# Cricetulus griseus Vesicle-fusing ATPase (I79_025997)

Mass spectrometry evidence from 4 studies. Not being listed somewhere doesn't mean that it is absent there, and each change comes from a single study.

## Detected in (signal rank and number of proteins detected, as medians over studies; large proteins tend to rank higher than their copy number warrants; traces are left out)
CHO-K1 cells; no. 460 of 4400 (3 studies, 290 to 1400)
CHO-K1GS cells; no. 1700 of 4700 (1 study)

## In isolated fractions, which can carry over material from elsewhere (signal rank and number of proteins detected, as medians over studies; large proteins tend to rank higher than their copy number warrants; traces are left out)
CHO cells, subcellular fractions pooled; no. 490 of 4600 (1 study)

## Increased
Chinese hamster ovary CHO-K1 cells; ArtB subunit (7.25 µg/ml, 4 h) vs buffer: 1.9-fold (n=4)